**Metabolites in roots of uninoculated African bermudagrass line AB33**

This sample comes from roots of African bermudagrass (Cynodon transvaalensis) line AB33, which tolerates the sting nematode moderately well. Clones were grown in sand in a greenhouse without any nematodes and serve as the control for this line.

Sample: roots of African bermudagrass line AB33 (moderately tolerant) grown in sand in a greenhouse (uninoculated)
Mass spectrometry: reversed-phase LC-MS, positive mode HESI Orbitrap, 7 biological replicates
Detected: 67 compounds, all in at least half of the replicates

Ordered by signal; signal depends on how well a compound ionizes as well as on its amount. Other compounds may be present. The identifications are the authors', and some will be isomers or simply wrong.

Betaine
Glutamic acid
Citric acid
Erythritol
Glutamine
Hexose disaccharide
4-Guanidinobutanoic acid
Aspartic acid
Glucosamine or Mannosamine
Carnitine
Leucine
Tryptophan
GABA
Isoleucine
D-Malic acid
Glutathione disulfide
Phosphocholine
Proline
Phenylalanine
Tyrosine
Hexose
Pipecolic acid
Threonine or Homoserine
Pyroglutamic acid
4-Hydroxyphenylglycine
Glycerol
Phosphate
1-Aminocyclopropanecarboxylic acid
Alanine or Sarcosine
Isocitric acid
2-Aminoadipic acid or N-Methylglutamic acid
Picolinic acid
Hexitol
Phenethylamine
Hexose 6-phosphate
LPC 16:0
Guanine
LL-2,6-Diaminopimelic acid
5'-Deoxyadenosine
Pyridoxal
Pantothenic acid
Quinic acid
Cytosine
Trigonelline
Methionine
2-Oxoglutaric acid
Methyl beta-D-galactoside
trans-Cinnamic acid
N-alpha-Acetyllysine
Lactic acid
Urocanic acid
Citrulline
Sulcatol
Isocytosine
Stachyose
Palmitoleic acid
Uric acid
Succinic acid
Camphor
LPE 18:1
Arachidonic acid
Caffeic acid
Pentitol
Eugenol or Isoeugenol
Creatine
Nonanoic acid
Spermidine

Glycine betaine dominates the list, ahead of glutamate, citrate and erythritol. Much of the remainder consists of amino acids, such as glutamine, aspartate, leucine and tryptophan, together with GABA.